Title: Cricetulus griseus Gsn – Gelsolin

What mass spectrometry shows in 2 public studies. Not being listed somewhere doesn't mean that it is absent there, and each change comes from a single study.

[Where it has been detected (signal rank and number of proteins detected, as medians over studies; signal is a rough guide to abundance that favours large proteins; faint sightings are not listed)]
CHO cells	rank 690 of 1200 (1 study)
CHO-K1 cells	rank 640 of 910 (1 study)

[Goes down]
concentrated feed (hyperosmolality) vs control medium addition, day 6 — CHO DP-12 cells in fed-batch suspension culture, day 6 — 2.5× (n=4)
concentrated feed (hyperosmolality) vs control medium addition, day 8 — CHO DP-12 cells in fed-batch suspension culture, day 8 — 3.3× (n=4)